**Sus scrofa PTPN12 – Tyrosine-protein phosphatase non-receptor type 12**

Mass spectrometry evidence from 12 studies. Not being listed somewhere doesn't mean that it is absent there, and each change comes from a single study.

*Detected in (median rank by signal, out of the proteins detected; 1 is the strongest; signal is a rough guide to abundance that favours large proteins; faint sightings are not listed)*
- IPEC-J2 cells [#590 of 2000 (1 study)]
- IPEC-J2 cells (Sus scrofa with Salmonella enterica) [#800 of 2100 (1 study)]
- pancreatic ductal organoids [#1900 of 8300 (1 study)]
- lung [#1500 of 2800 (2 studies, 640 to 2300)]
- duodenum [#1700 of 3500 (1 study)]
- lung [#2400 of 6100 (1 study)]
- jejunum [#1800 of 3500 (1 study)]
- anterior pituitary cells [#2700 of 6400 (1 study)]
- lung lower lobe [#2100 of 3200 (1 study)]
- liver [#3300 of 5600 (1 study)]
- endometrium [#3200 of 5100 (1 study)]
- longissimus dorsi muscle [#3200 of 5100 (1 study)]
- pancreas [#4000 of 6900 (1 study)]